Homo sapiens FOSL2 (Fos-related antigen 2)

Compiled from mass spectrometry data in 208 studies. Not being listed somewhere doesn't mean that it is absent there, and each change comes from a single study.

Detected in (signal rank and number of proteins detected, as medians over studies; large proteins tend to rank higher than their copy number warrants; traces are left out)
  KM12 cells [#2000 of 6700 (1 study)]
  cultured breast cell line [#2600 of 6900 (1 study)]
  N/TERT-1 keratinocytes [#2600 of 6900 (1 study)]
  mesenchymal stem cells [#2600 of 6900 (2 studies, 1700 to 3500)]
  granulosa cells [#2300 of 5200 (2 studies, 1900 to 2700)]
  EGI-1 cells [#2400 of 5800 (1 study)]
  T cells [#2000 of 3900 (2 studies, 1400 to 2600)]
  HMC3 cells [#3000 of 8100 (2 studies, 2100 to 3800)]
  SUM159PT cells [#2700 of 6800 (2 studies, 1300 to 4200)]
  HGEK-16 gingival keratinocytes (Homo sapiens with Aggregatibacter aphrophilus with Aggregatibacter actinomycetemcomitans) [#1900 of 3300 (1 study)]
  HGEK-16 gingival keratinocytes [#1900 of 3100 (1 study)]
  SK-MEL-147 cells [#3000 of 8000 (1 study)]
  HGEK-16 gingival keratinocytes (Homo sapiens with Aggregatibacter actinomycetemcomitans) [#2000 of 3300 (1 study)]
  LM3 cells [#2600 of 5300 (1 study)]
  low-grade serous ovarian carcinoma cell lines [#2600 of 5500 (1 study)]
  HGEK-16 gingival keratinocytes (Homo sapiens with Aggregatibacter aphrophilus) [#2100 of 3300 (1 study)]
  Hs 578T cells [#2800 of 5800 (1 study)]
  THP-1 macrophages (Homo sapiens with Vaccinia virus) [#3200 of 7200 (1 study)]
  cartilage chondrocytes [#2100 of 3100 (1 study)]
  dermal fibroblasts [#3100 of 6400 (3 studies, 1600 to 3100)]
  urothelial tumoroids [#2400 of 3800 (1 study)]
  articular chondrocytes [#3300 of 7200 (1 study)]
  organotypic epidermis [#3200 of 6700 (1 study)]
  MCF10A cells [#3200 of 6800 (4 studies, 2100 to 5600)]
  BLM cells [#3500 of 7700 (1 study)]
  proximal tubular epithelial cells [#3200 of 6400 (1 study)]
  THP-1 macrophages [#3200 of 6300 (2 studies, 3000 to 3300)]
  A549 cells (Homo sapiens with Influenza A virus) [#3700 of 8600 (1 study)]
  ARPE-19 cells [#3700 of 8300 (1 study)]
  urothelial tumor cells [#2500 of 3700 (1 study)]
  skin-derived mast cells [#2700 of 4100 (1 study)]
  SK-OV-3 cells [#2600 of 3900 (1 study)]
  intestinal epithelial cell monolayers [#3100 of 5500 (1 study)]
  NCI-H292 cells [#3200 of 6000 (1 study)]
  craniopharyngioma [#3000 of 5300 (1 study)]
  U1 cells (Homo sapiens with Human immunodeficiency virus 1) [#3400 of 6400 (1 study)]
  ERα-CALUX cells [#3000 of 4700 (1 study)]
  HFFF2 cells (Homo sapiens with Human betaherpesvirus 5) [#3500 of 6800 (1 study)]
  HFFF-TERT fibroblasts (Homo sapiens with Human betaherpesvirus 5) [#3600 of 7000 (2 studies, 3500 to 3800)]
  U2OS cells [#3600 of 7000 (10 studies, middle half 2500 to 4700)]
  OVCAR-8 cells [#3400 of 6300 (2 studies, 3000 to 3900)]
  A375 cells [#3500 of 6400 (2 studies, 3200 to 3900)]
  HT-1080 cells [#3600 of 6600 (4 studies, 2200 to 5000)]
  HPNE cells [#3100 of 4900 (1 study)]
  NB1 cells [#3600 of 6700 (1 study)]
  HBEC3-KT cells [#3000 of 4600 (1 study)]
  SaOS-2 cells [#3300 of 5400 (2 studies, 2500 to 4200)]
  fibroblasts [#3900 of 7500 (2 studies, 3700 to 4200)]
  THP-1 cells [#3800 of 7100 (1 study)]
  SU.86.86 cells [#4100 of 7900 (1 study)]
  KYSE-270 cells [#4200 of 8300 (1 study)]
  22Rv1 cells [#3300 of 5100 (1 study)]
  U937 cells [#3800 of 6400 (1 study)]
  luminal progenitor cells [#3600 of 5800 (1 study)]
  NCI-H1975 cells [#4200 of 7900 (1 study)]
  LPS141 cells [#4300 of 8200 (1 study)]
  MDA-MB-231 cells [#3800 of 6400 (10 studies, middle half 2700 to 4100)]
  NCI-H2030 cells [#3800 of 6200 (1 study)]
  jejunal enteroids [#3900 of 6700 (1 study)]
  fibroblasts (Homo sapiens with Murine respirovirus) [#4100 of 7300 (1 study)]
  SKOV3-IP1 cells [#3900 of 6300 (1 study)]
  A549-ACE2 cells (Homo sapiens with Severe acute respiratory syndrome coronavirus 2) [#3900 of 6300 (1 study)]
  OCI-AML5 cells [#3800 of 5900 (1 study)]
  MCF7 cells [#4600 of 8600 (1 study)]
  pancreatic cancer cells [#4200 of 7000 (2 studies, 3600 to 4800)]
  ovarian clear cell carcinoma cells [#3900 of 6100 (1 study)]
  skin organoid epidermis [#4200 of 7100 (1 study)]
  DKFZ-BT66 cells [#3800 of 5700 (1 study)]
  A549 cells (Homo sapiens with Human adenovirus C serotype 5) [#3800 of 5600 (1 study)]
  K029A cells [#4000 of 6300 (1 study)]
  jejunal enterocytes [#4000 of 6200 (1 study)]
  renal proximal tubular epithelial cells (Homo sapiens with BK polyomavirus) [#4100 of 6400 (1 study)]
  A549-ACE2 cells [#4100 of 6300 (1 study)]
  MCF7 and T47D cells [#4400 of 7400 (1 study)]
  hTERT RPE-1 cells [#4600 of 7800 (2 studies, 4300 to 4900)]
  1321N1 cells [#5400 of 11000 (1 study)]
  MM1 cells [#4000 of 5900 (1 study)]
  MOLM-13 cells [#4500 of 7600 (2 studies, 4100 to 5000)]
  A549 cells [#4600 of 7700 (10 studies, middle half 4000 to 4900)]
  Mono-Mac-6 cells [#4100 of 6000 (1 study)]
  renal proximal tubular epithelial cells [#4200 of 6400 (1 study)]
  LX-2 cells [#4500 of 7300 (2 studies, 4100 to 4900)]
  A-498 cells [#4600 of 7400 (1 study)]
  lymphoma cell lines [#5100 of 9100 (1 study)]
  SW480 cells [#5000 of 8500 (1 study)]
  bone marrow mesenchymal stem cells [#4600 of 7100 (1 study)]
  colon organoids [#4700 of 7400 (1 study)]
  giant cell tumor of bone cells [#4600 of 7000 (1 study)]
  BT-20 cells [#5000 of 8100 (1 study)]
  A431 cells [#5000 of 8000 (2 studies, 4700 to 5300)]
  BJ-5ta cells [#4500 of 6400 (1 study)]
  MV4-11 cells [#4900 of 7700 (2 studies, 4100 to 5700)]
  Huh7 cells [#4600 of 6800 (2 studies, 4200 to 5100)]
  IMR-90 cells [#4900 of 7500 (1 study)]
  metastatic pancreatic ductal adenocarcinoma tumor [#4700 of 7000 (1 study)]
  HaCaT cells [#5300 of 8400 (3 studies, 2700 to 5700)]
  iPSC-derived astrocytes (Homo sapiens with JC polyomavirus) [#5000 of 7600 (1 study)]
  1BR3-hTERT cells [#5000 of 7400 (1 study)]
  LM2 cells [#5000 of 7400 (1 study)]
  cholangiocytes [#5100 of 7500 (1 study)]
  cultured cancer cells [#5400 of 8300 (1 study)]
  kidney tubular epithelial cells [#5700 of 9200 (1 study)]
  PSN1 cells [#5700 of 8900 (1 study)]
  LS180 cells [#6400 of 11000 (1 study)]
  SNU-C5 cells [#5500 of 8000 (1 study)]
  SNU-C5 cells (Homo sapiens with Escherichia coli) [#6000 of 9100 (1 study)]
  HCT116 cells [#6100 of 9100 (2 studies, 5100 to 7200)]
  MDA-MB-468 cells [#6700 of 11000 (1 study)]
  lung [#6700 of 9800 (2 studies, 6000 to 7500)]

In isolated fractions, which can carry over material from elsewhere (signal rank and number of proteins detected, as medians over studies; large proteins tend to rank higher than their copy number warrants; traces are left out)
  U2OS cells, chromatin [#550 of 4400 (2 studies, 440 to 660)]
  colorectal cancer organoids, culture medium [#660 of 3700 (1 study)]
  glioblastoma cells, mitochondria-associated membranes [#2000 of 7500 (1 study)]

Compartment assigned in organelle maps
  nucleus, including speckles [HCC827 cells, MCF7 cells, NCI-H322 cells]
  nucleus [NCI-H1975 cells, NCI-H2009 cells]

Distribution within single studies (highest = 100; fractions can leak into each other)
  pleura cancer cell lines 100, autonomic ganglia cancer cell lines 46, urinary tract cancer cells 40, upper aerodigestive tract cancer cell lines 39, down to haematopoietic and lymphoid cancer cell lines 9
  BT-549 cells 100, HCC70 cells 79, HCC1954 cells 78, HCC1937 cells 78, down to LCC2 cells 36
  SUM149PT cells 100, BT-20 cells 91, HCC1143 cells 61, MCF7 cells 58, down to T47D cells 24
  MDA-MB-231 cells 100, MDA-MB-468 cells 97, HCC1937 cells 86, BT-549 cells 83, down to HCC2157 cells 28
  NALL-1 cells 100, TMD5 cells 90, SEM cells 74, MHH-CALL-2 cells 42, down to REH cells 9
  CAL-33 cells 100, SK-N-AS cells 22, Jurkat cells 15
  RPE1 cells 100, U2OS cells 94, HCT116 cells 19, HEK293T cells 3
  SK-MEL-147 cells 100, BLM cells 76, NCI-H2030 cells 55, NCI-H1975 cells 52, down to SK-MEL-2 cells 14
  U2OS cells 100, A549 cells 58, GAMG cells 21, MCF7 cells 7, down to Jurkat cells 1
  GIN28 cells 100, GIN31 cells 78, GIN8 cells 65, astrocytes 28

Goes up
  human A375 melanoma cells | vemurafenib (24 h) vs untreated | 2.2x (n=3)
  human A375 melanoma cells | riboflavin-deficient vs 1 µM riboflavin medium, 144 h | 1.8x (n=5)
  human A549 cells | NS1 G184R vs NS1 G184 virus (F103/M106 background) | 1.6x (n=6)
  human A549 cells | NS1 G184R vs NS1 G184 virus (dsRNA-binding mutant, F103/M106 background) | 2.9x (n=6)
  primary B cells isolated from human peripheral blood and cultured | EBV infection (2 days) vs uninfected | 2.4x (n=3)
  human C3A hepatocellular carcinoma cells | 3D culture vs 2D culture | 2.7x (n=3)
  human Calu-3 lung adenocarcinoma cells | ancestral SARS-CoV-2 (7 days) vs UV-inactivated ancestral virus | 1.3x (n=3)
  human Calu-3 lung adenocarcinoma cells | ancestral SARS-CoV-2 (7 days) vs not infected | 1.4x (n=3)
  human Calu-3 lung adenocarcinoma cells | alpha variant SARS-CoV-2 (7 days) vs not infected | 1.5x (n=3)
  human CD4+ T cells isolated from peripheral blood | anti-CD3/CD28 activation (12 h) vs unstimulated | quantified only in CD4 12 h (n=3)
  cultured human cells | covalent PIN1 inhibitor CL41 vs DMSO | 1.4x (n=2)
  cultured human cells | covalent PIN1 inhibitor CL71 vs DMSO | 1.6x (n=2)
  cultured human cells (FamB set) | Torin vs DMSO | 1.3x (n=4)
  embryoid bodies differentiated from human H9 embryonic stem cells vs human H9 embryonic stem cells | embryoid body differentiation vs undifferentiated stem cells | 1.4x (n=3)
  embryoid bodies differentiated from human HS980 embryonic stem cells vs human HS980 embryonic stem cells | embryoid body differentiation vs undifferentiated stem cells | 2.8x (n=3)
  human gingival fibroblasts cultured in vitro | HSV-1 infection 36 h vs 0 h | 1.7x (n=3)
  patient-derived GNS166 glioma stem cells cultured as adherent neural stem cell cultures | 5 µM FRB44 vs untreated | 1.6x (n=4)
  human HEK293T cells | MG132 vs DMSO in complete medium | quantified only in MG132 complete (n=4)
  human HEK293T cells | MG132 vs DMSO in cysteine-free medium | quantified only in MG132 cys-free (n=4)
  human HepG2 hepatoma cells | acetaminophen plus interleukin-6 vs interleukin-6 alone | 4.5x (n=3)
  human HepG2 hepatoma cells | diclofenac plus interleukin-6 vs interleukin-6 alone | 3x (n=3)
  human HepG2 hepatoma cells | acetaminophen vs DMSO vehicle | 3.9x (n=3)
  human HFF-1 foreskin fibroblasts | HCMV infection (72 h) vs mock, in wild-type cells | 1.7x (n=4)
  human HFFF-TERT fibroblasts | vaccinia virus 4 h vs 18 h mock | 1.6x (n=3)
  human HFFF-TERT fibroblasts | vaccinia virus 6 h vs 18 h mock | 1.5x (n=3)
  human HFFF-TERT fibroblasts | vaccinia virus 8 h vs 18 h mock | 1.4x (n=3)
  human HFFF-TERT fibroblasts | vaccinia virus 12 h vs 18 h mock | 1.6x (n=3)
  human HFFF-TERT fibroblasts | vaccinia virus 18 h vs 18 h mock | 1.6x (n=3)
  human HMC3 microglial cells | narciclasine (24 h) vs DMSO | 1.7x (n=3)
  human HT-1080 fibrosarcoma cells | RSL3 vs vehicle (DMSO) | 1.4x (n=3)
  human HT-1080 cells | PSTK knockout vs wild type, both treated with BSO | 1.5x (n=5)
  human Huh7 hepatoma cells | 10 mM FAC with copper vs untreated | 1.7x (n=4)
  human Huh7 hepatoma cells | 10 mM FAC with copper vs 10 mM FAC alone | 1.7x (n=4)
  human IMR90 lung fibroblasts | 8 uM Bortezomib (4 h) vs untreated, proliferative cells | 1.5x (n=4)
  human IMR90 lung fibroblasts | 8 uM Bortezomib (4 h) vs untreated, senescent cells | 1.8x (n=4)
  laser-microdissected inner epidermis (excluding stratum corneum) of human skin biopsies | lesional vs non-lesional skin of psoriasis patients | 1.7x (n=8)
  laser-microdissected inner epidermis (excluding stratum corneum) of human skin biopsies | lesional psoriasis skin vs healthy control skin | 1.9x (n=8)
  human induced pluripotent stem cells differentiated into keratinocytes in culture | day 17 of differentiation vs day 0 | quantified only in Day 17 (n=5)
  human induced pluripotent stem cells differentiated into keratinocytes in culture | passage 0 vs day 17 of differentiation | 5.4x (n=5)
  human K029A melanoma cells | chronic BRAF-inhibitor resistant vs parental, both DMSO-treated | 3.9x (n=3)
  human KASUMI-2 acute lymphoblastic leukemia cells | triciribine (6 h) vs DMSO (6 h) | 1.4x (n=4)
  human KASUMI-2 acute lymphoblastic leukemia cells | triciribine (24 h) vs DMSO (24 h) | 2.4x (n=4)
  lung tissue of non-small cell lung cancer patients | lung tumor vs normal tumor-adjacent tissue | 3.1x (n=25)
  early-stage non-small cell lung cancer tumours | squamous cell carcinoma vs adenocarcinoma | 1.5x (n=32)
  IL-2 expanded human MAIT cells isolated from blood and cultured | stimulation (anti-CD3/CD28, IL-12, IL-18, 18 h) vs IL-2 only | 2.8x (n=4)
  human MCF10A cells | TGF-β1 (10 days) vs untreated | 1.5x (n=2)
  human MIA PaCa-2 pancreatic cancer cells | JPH203 vs untreated | 1.6x (n=3)
  human NB1 neuroblastoma cells | ALKAL2 (24 h) vs untreated | 2.3x (n=2)
  human OMM2.5 uveal melanoma cells expressing Cas9 with a doxycycline-inducible CDS2 sgRNA | doxycycline-induced CDS2 knockout vs DMSO vehicle | 2.2x (n=3)
  human PaTu-8902 pancreatic cancer cells | 5 uM brequinar (24 h) vs DMSO | 1.3x (n=3)
  human PC3 cells | compound T (48 h) vs DMSO | 1.9x (n=3)
  human induced pluripotent stem cell-derived retinal pigment epithelium monolayers | 12 h after enzymatic dissociation vs undissociated monolayer | 2.6x (n=3)
  human induced pluripotent stem cell-derived retinal pigment epithelium monolayers | 48 h after enzymatic dissociation vs undissociated monolayer | 2.1x (n=3)
  human SKBR3 cells | 10-fold excess cysteine vs complete medium (24 h) | 1.8x (n=3)
  human U1 promonocytic cells latently infected with HIV-1 | prostratin vs untreated | 1.4x (n=3)
  human U1 promonocytic cells latently infected with HIV-1 | DON vs untreated | 1.3x (n=3)
  human U1 promonocytic cells latently infected with HIV-1 | DON plus prostratin vs untreated | 1.8x (n=3)
  human U937 promonocytic cells | prostratin vs untreated | 1.6x (n=3)
  human U937 promonocytic cells | DON plus prostratin vs untreated | 1.8x (n=3)

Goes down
  human 22Rv1 prostate cancer cells vs human RWPE-1 benign prostate epithelial cells | 22Rv1 prostate cancer cells vs benign RWPE-1 cells, both in MEM | quantified only in RWPE-1 MEM (n=3)
  human A431 epidermoid carcinoma cells | gefitinib (48 h) vs untreated, both with BCL6 siRNA | 1.6x (n=3)
  primary B cells isolated from human peripheral blood and cultured | EBV infection (7 days) vs uninfected | 2.5x (n=3)
  primary B cells isolated from human peripheral blood and cultured | EBV infection (14 days) vs uninfected | 4x (n=3)
  primary B cells isolated from human peripheral blood and cultured | EBV infection (28 days) vs uninfected | 13x (n=3)
  primary normal human bronchial epithelial cells (NHBE) grown in culture | SARS-CoV-2 infection vs mock, both vehicle-treated | quantified only in mock vehicle (n=6)
  human HEK293 cells | AOX expression in COX6B1 knockout vs COX6B1 knockout | 2x (n=3)
  NP-40-soluble fraction of human IMR90 lung fibroblasts | replicative senescent vs proliferative | 1.6x (n=4)
  NP-40-soluble fraction of human IMR90 lung fibroblasts | replicative senescent vs proliferative, both ATP-supplemented | 2.1x (n=4)
  total lysate of human IMR90 lung fibroblasts | replicative senescent vs proliferative | 1.8x (n=4)
  proliferative early-passage human IMR90 lung fibroblasts | DMAG-17 (3 days) vs untreated | 1.7x (n=3)
  proliferative early-passage human IMR90 lung fibroblasts | serum starvation (0.01% FBS, 1 day) vs complete medium | 1.5x (n=3)
  human induced pluripotent stem cells 201B7 vs human dermal fibroblasts HDF1388 in culture | iPSC 201B7 vs parental dermal fibroblasts | quantified only in Fibroblasts (n=3)
  human jejunal enteroids derived from adult stem cells | apical-out suspension culture vs Matrigel culture, both in differentiation medium for 6 days | 2.6x (n=4)
  human K029A melanoma cells | pitavastatin (24 h) vs DMSO, in BRAF-inhibitor resistant cells | 1.5x (n=3)
  immortalized human KM155C25 skeletal muscle satellite cells | differentiation day 1 (24 h) vs proliferating myoblasts (day -1) | 1.6x (n=3)
  immortalized human KM155C25 skeletal muscle satellite cells | differentiation day 2 (48 h) vs proliferating myoblasts (day -1) | 1.5x (n=3)
  immortalized human KM155C25 skeletal muscle satellite cells | differentiation day 3 (72 h) vs proliferating myoblasts (day -1) | 1.5x (n=3)
  immortalized human KM155C25 skeletal muscle satellite cells | differentiation day 4 (96 h) vs proliferating myoblasts (day -1) | 1.4x (n=3)
  fresh-frozen tumour tissue from patients with liver or bile duct cancers | hepatocellular carcinoma vs intrahepatic cholangiocarcinoma on normal liver | 11x (n=6)
  early-stage non-small cell lung cancer tumours | large cell neuroendocrine carcinoma vs adenocarcinoma | 1.4x (n=10)
  human MCF7 breast cancer cells | STARD7 shRNA knockdown vs control shRNA | 1.6x (n=3)
  human MCF7 breast cancer cells | long-term estrogen deprivation vs parental regular medium | 2.1x (n=3)
  human MDA-MB-231 triple-negative breast cancer cells | cisplatin-resistant vs cisplatin-sensitive | 1.6x (n=3)
  human MDA-MB-231 breast cancer cells | palbociclib (7 days) vs DMSO, in serum-containing medium | 1.4x (n=2)
  human MDA-MB-231 breast cancer cells | palbociclib (7 days) vs DMSO, serum-free medium for the last 24 h | 1.4x (n=3)
  human MOLM-14 acute myeloid leukemia cells | 100 nM crenolanib vs DMSO control | 2x (n=3)
  human MOLM-14 acute myeloid leukemia cells | crenolanib plus HPI-1 combination vs DMSO control | 1.5x (n=3)
  human NB1 neuroblastoma cells | ALKAL2 with lorlatinib vs ALKAL2 alone, 24 h | 3.2x (n=2)
  human PC3 prostate cancer cells vs human RWPE-1 benign prostate epithelial cells | PC3 prostate cancer cells vs benign RWPE-1 cells, both in MEM | 4.9x (n=3)
  human RPE1 cells arrested in G1 with palbociclib | palbociclib 6 days vs 2 days | 1.9x (n=3)
  human RPE1 cells arrested in G1 with palbociclib | palbociclib alone (enlarged) vs palbociclib plus Torin1 for 6 days | 1.8x (n=3)
  human RPE1 cells arrested in G1 with palbociclib | enlarged cells vs contact-inhibited cells, both in palbociclib for 6 days | 1.5x (n=3)
  human SH-SY5Y neuroblastoma cells | differentiation for 10 days vs undifferentiated, wild type | 1.8x (n=3)
  human WI-38 fibroblast cells | aging vs control | 2.5x

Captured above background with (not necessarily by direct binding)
  co-immunoprecipitations from human A549-ACE2 cells | anti-SND1 pull-down vs IgG, SARS-CoV-2 infected cells | 2x (n=2)
  RNA pull-downs from nuclear extract of human cultured cells | modified AMANZI A RNA pull-down vs sense control RNA pull-down | quantified only in AMANZI A modified (n=3)
  RNA pull-downs from nuclear extract of human cultured cells | AMANZI G RNA pull-down vs sense control RNA pull-down | quantified only in AMANZI G (n=3)
  anti-HA pull-downs from human cultured cells arrested in mitosis with nocodazole and treated with BI-2536 | PLK1-3HA pull-down vs control pull-down | quantified only in PLK1-3HA (n=6)
  anti-Flag BAR pull-downs from human MCF7-Tet-Off cells with inducible ERα-Flag | ERα-Flag BAR without doxycycline vs with doxycycline (ERα-Flag silenced) | 4.5x (n=3)
  streptavidin pull-downs of biotinylated proteins from human MRC-5/hTERT lung fibroblasts expressing TurboID fusions | IRF9-TurboID vs TurboID-GFP, both with IFN-α2 for 20 min | 20x (n=3)
  streptavidin pull-downs of biotinylated proteins from human MRC-5/hTERT lung fibroblasts expressing TurboID fusions | IRF9-TurboID vs TurboID-GFP, both with IFN-α2 for 120 min | 16x (n=3)
  neutravidin pull-downs of biotinylated proteins from human NB4 cells expressing BirA ligase | C/EBPα p42-BirA vs BirA alone | 19x (n=8)
  neutravidin pull-downs of biotinylated proteins from human NB4 cells expressing BirA ligase | C/EBPα p30-BirA vs BirA alone | 6.6x (n=4)
  anti-JUN immunoprecipitates from nuclear extracts of human SAOS-2 cells | JUN IP in DMSO-treated cells vs JUN IP in JUN-knockout cells | 6.6x (n=4)
  nucleic acid affinity pull-downs from lysates of human THP-1 cells | double-stranded ISD vs single-stranded ISD DNA | quantified only in dsISD DNA (n=3)
  immunoprecipitates from human U2OS cells | anti-SUMO2/3 IP vs control IgG IP, in wild-type cells | quantified only in WT SUMO2/3 IP (n=3)
  immunoprecipitates from human U2OS cells | anti-SUMO2/3 IP vs control IgG IP, in SENP3 knockout cells | quantified only in KO SUMO2/3 IP (n=3)
  streptavidin pull-downs from human U2OS Flp-In T-REx cells expressing TurboID fusions, induced with tetracycline for 24 h | TurboID-Δ133p53β pull-down vs TurboID alone | 2.5x (n=3)

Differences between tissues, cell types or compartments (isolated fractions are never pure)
  Homo sapiens A549 cells | late vs early endosomes, infected without amphotericin B | 1.7x higher (n=3)
  Homo sapiens | HLE cells vs PH5CH hepatocytes | 10x lower (n=3)

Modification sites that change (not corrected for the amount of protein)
  S120 phosphorylation (P15408): human MIA PaCa-2 pancreatic cancer cells | MRTX1257 (24 h) vs DMSO | 1.4x lower (n=4)
  S120 phosphorylation (P15408): human RPE-1 retinal pigment epithelial cells | DYRK1A(WT)-SFB overexpression vs parental | 2.3x lower (n=4)
  S120 phosphorylation (P15408): human RPE-1 retinal pigment epithelial cells | kinase-dead DYRK1A(K188R)-SFB vs wild-type DYRK1A-SFB overexpression | 2x higher (n=4)
  S16 phosphorylation (P15408): human U251 glioblastoma cells | 10 µM ALGERNON (72 h) vs untreated | 1.8x lower (n=4)
  S19 phosphorylation (P15408): human NCI-H358 lung cancer cells | MRTX1257 (24 h) vs DMSO | 1.5x lower (n=4)
  S19 phosphorylation (P15408): human HaCaT cells | 10% serum (10 min) vs untreated | 1.8x lower (n=4)
  S19 phosphorylation (P15408): human iPSC-derived alveolar epithelial type 2 cells carrying doxycycline-inducible KRAS G12D | doxycycline-induced KRAS G12D vs vehicle | 1.5x higher (n=4)
  S19 phosphorylation (P15408): human MIA PaCa-2 pancreatic cancer cells | MRTX1257 (24 h) vs DMSO | 1.4x lower (n=4)
  S19 phosphorylation (P15408): differentiated human SGBS adipocytes at day 12 vs human SGBS preadipocytes | differentiated adipocytes (solvent) vs preadipocytes | quantified only in preadipocytes (n=4)
  S200 phosphorylation (P15408): human H1975 lung adenocarcinoma cells | osimertinib-resistant AZR3 vs sensitive parental, both treated with 50 nM osimertinib for 1 h | 2.5x lower (n=3)
  S200 phosphorylation (P15408): human H1975 lung adenocarcinoma cells | osimertinib-resistant AZR4 vs sensitive parental, both treated with 50 nM osimertinib for 1 h | 2.8x lower (n=3)
  S200 phosphorylation (P15408): human HCT116 cells | Salmonella infection (30 min) vs uninfected | 1.8x lower (n=3)
  S200 phosphorylation (P15408): human MCF7 breast cancer cells | tamoxifen-resistant (TAMR) vs parental, both serum-starved and unstimulated | 3.8x lower (n=3)
  S200 phosphorylation (P15408): differentiated human SGBS adipocytes at day 12 | 2 µM rosiglitazone vs solvent control | 2.7x lower (n=4)
  S200 phosphorylation (P15408): differentiated human SGBS adipocytes at day 12 vs human SGBS preadipocytes | differentiated adipocytes (solvent) vs preadipocytes | 6.7x lower (n=4)
  S200 phosphorylation (P15408): human SW-480 colorectal adenocarcinoma cells | LB-100 (4 µM, 12 h) vs untreated | 1.9x higher (n=4)
  S211 phosphorylation (P15408): human ACHN kidney cancer cells with RICTOR shRNA vs human ACHN kidney cancer cells with scrambled shRNA | RICTOR shRNA vs scrambled shRNA, both not irradiated | 2x lower (n=4)
  S211 phosphorylation (P15408): human cardiac myocytes (HCM) in culture | 10% serum (10 min) vs untreated | 9.8x higher (n=4)
  S211 phosphorylation (P15408): human pancreatic ductal adenocarcinoma cells | copanlisib plus subasumstat (24 h) vs vehicle control (24 h) | 1.6x lower (n=3)
  S215 phosphorylation (P15408): human HaCaT cells | 10% serum (10 min) vs untreated | 1.8x higher (n=4)
  S230 phosphorylation (P15408): human foreskin fibroblast HFF-1 cells | monkeypox virus infection (24 h) vs mock | 2.2x higher (n=5)
  S230 phosphorylation (P15408): human OVCAR5 ovarian cancer cells | cisplatin for 24 h vs untreated, V5 control cells | 1.7x lower (n=4)
  S230 phosphorylation (P15408): human OVCAR5 ovarian cancer cells | cisplatin for 24 h vs untreated, V5-CT45 cells | 2.2x lower (n=4)
  S230 phosphorylation (P15408): human RPE-1 retinal pigment epithelial cells | DYRK1A(WT)-SFB overexpression vs parental | 2.7x lower (n=4)
  S230 phosphorylation (P15408): human RPE-1 retinal pigment epithelial cells | kinase-dead DYRK1A(K188R)-SFB vs wild-type DYRK1A-SFB overexpression | 1.9x higher (n=4)
  S230 phosphorylation (P15408): differentiated human SGBS adipocytes at day 12 vs human SGBS preadipocytes | differentiated adipocytes (solvent) vs preadipocytes | 4.1x lower (n=4)
  S230 phosphorylation (P15408): human SW-480 colorectal adenocarcinoma cells | LB-100 (4 µM, 12 h) vs untreated | 2.6x higher (n=4)
  S232 phosphorylation (P15408): human RPE-1 retinal pigment epithelial cells | DYRK1A(WT)-SFB overexpression vs parental | 1.9x lower (n=4)
  S232 phosphorylation (P15408): human RPE-1 retinal pigment epithelial cells | kinase-dead DYRK1A(K188R)-SFB vs wild-type DYRK1A-SFB overexpression | 1.4x higher (n=4)
  S308 phosphorylation (P15408): human BT-474 cells | 10% serum (10 min) vs untreated | 9.2x higher (n=4)
  S320 phosphorylation (P15408): human BT-474 cells | 10% serum (10 min) vs untreated | 2.4x lower (n=4)
  S320 phosphorylation (P15408): human cardiac myocytes (HCM) in culture | 10% serum (10 min) vs untreated | 28x lower (n=4)
  S320 phosphorylation (P15408): human DLD-1 cells | 10% serum (10 min) vs untreated | 19x lower (n=4)
  S320 phosphorylation (P15408): mononuclear cells from acute myeloid leukemia patient blood, snap-frozen | overnight delay vs direct processing, both snap-frozen | 3.5x lower (n=2)
  S320 phosphorylation (P15408): human MIA PaCa-2 cells | 10% serum (10 min) vs untreated | 6.3x lower (n=4)
  S320 phosphorylation (P15408): human ML-1 cells | 10% serum (10 min) vs untreated | 12x lower (n=4)
  S320 phosphorylation (P15408): human OVCAR5 ovarian cancer cells | cisplatin for 24 h vs untreated, V5-CT45 cells | 2.1x higher (n=4)
  S320 phosphorylation (P15408): human RPE1 epithelial cells | DYRK1B-SFB overexpression (doxycycline, 36 h) vs DYRK1B control line | 2x lower (n=2)
  S83 phosphorylation (P15408): human cardiac myocytes (HCM) in culture | 10% serum (10 min) vs untreated | 2x higher (n=4)
  S83 phosphorylation (P15408): human DLD-1 cells | 10% serum (10 min) vs untreated | 2.2x higher (n=4)
  S83 phosphorylation (P15408): human HaCaT cells | 10% serum (10 min) vs untreated | 1.8x higher (n=4)
  S83 phosphorylation (P15408): human MIA PaCa-2 cells | 10% serum (10 min) vs untreated | 8.8x higher (n=4)
  S83 phosphorylation (P15408): human ML-1 cells | 10% serum (10 min) vs untreated | 3.4x higher (n=4)
  S83 phosphorylation (P15408): human skin-derived mast cells cultured from skin | SCF (8 min) vs untreated | 2.7x higher (n=3)
  S83 phosphorylation (P15408): human skin-derived mast cells cultured from foreskin tissue | SCF (8 min) vs untreated | 2.7x higher (n=3)